# Serpin domain-containing protein (LOC396685) in Sus scrofa [F1SCD0]

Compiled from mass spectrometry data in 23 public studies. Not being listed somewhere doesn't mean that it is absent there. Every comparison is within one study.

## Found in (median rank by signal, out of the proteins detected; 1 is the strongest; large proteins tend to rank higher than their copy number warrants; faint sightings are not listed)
* blood serum | #3 of 320 (1 study)
* cerebrospinal fluid | #25 of 740 (1 study)
* lung | #71 of 920 (1 study)
* heart | #130 of 2400 (1 study)
* lung upper lobe | #150 of 2900 (1 study)
* pituitary gland | #240 of 6400 (1 study)
* lung | #220 of 4200 (2 studies, 52 to 390)
* lung lower lobe | #210 of 3200 (1 study)
* pancreas | #330 of 6000 (1 study)
* heart | #180 of 1400 (1 study)
* liver | #230 of 1900 (1 study)
* granulosa cells | #300 of 3100 (1 study)
* heart left ventricle | #240 of 1300 (1 study)
* fermented sausage (Sus scrofa with Lactococcus lactis) | #290 of 1900 (1 study)
* vocal fold | #270 of 1600 (1 study)
* small intestine submucosa | #250 of 1300 (1 study)
* skeletal muscle | #310 of 1900 (2 studies, 230 to 400)
* jejunum (Sus scrofa domesticus with Porcine epidemic diarrhea virus) | #380 of 1300 (1 study)
* jejunum | #470 of 1300 (1 study)
* anterior pituitary cells | #2200 of 6400 (1 study)
* caudate nucleus | #3200 of 5100 (1 study)

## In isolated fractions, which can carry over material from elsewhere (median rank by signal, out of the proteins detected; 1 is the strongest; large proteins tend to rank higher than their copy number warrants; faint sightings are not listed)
* blood plasma, depleted of abundant proteins | #11 of 620 (2 studies, 9 to 13)
* blood serum, depleted of abundant proteins | #12 of 390 (1 study)
* gastric parietal cells, tubulovesicles | #280 of 2400 (1 study)
* gastric parietal cells, stimulation-associated vesicles | #300 of 2400 (1 study)
* kidney, cytosol | #270 of 1600 (1 study)